Title: Phosphorylation changes between late and early Alzheimer's disease stages in human entorhinal cortex

Post-mortem entorhinal cortex from people at late (V-VI) and early (I-II) stages of Alzheimer's disease was compared. Phosphopeptides were enriched on titanium dioxide and quantified by label-free mass spectrometry. Tau, a microtubule-associated protein, becomes progressively hyperphosphorylated and aggregates into neurofibrillary tangles as the disease advances, and the entorhinal cortex is among the first regions affected.

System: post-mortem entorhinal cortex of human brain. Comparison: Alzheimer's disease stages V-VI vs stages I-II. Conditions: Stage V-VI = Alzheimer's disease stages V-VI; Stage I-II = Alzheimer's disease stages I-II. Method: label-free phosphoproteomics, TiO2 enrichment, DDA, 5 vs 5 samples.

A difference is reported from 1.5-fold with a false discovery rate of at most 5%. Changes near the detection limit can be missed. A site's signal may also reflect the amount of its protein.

Of 1293 phosphorylation sites tested, 4 were higher and none lower in “Stage V-VI” than in “Stage I-II”.

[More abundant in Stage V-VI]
- Microtubule-associated protein tau (MAPT S579) [P10636]; 29×, q=0.006
- Microtubule-associated protein tau (MAPT S717) [P10636]; 27×, q=5e-05
- Microtubule-associated protein tau (MAPT T720) [P10636]; 25×, q=0.003
- Microtubule-associated protein tau (MAPT S713) [P10636]; 18×, q=0.0001

All four sites found higher at late stages are on tau. Numbered on the longest tau isoform, they correspond to S262, S396, S400 and T403 of the 441-residue brain isoform, which include well-known disease-associated sites. Samples at intermediate stages show part of this change, consistent with a progressive increase.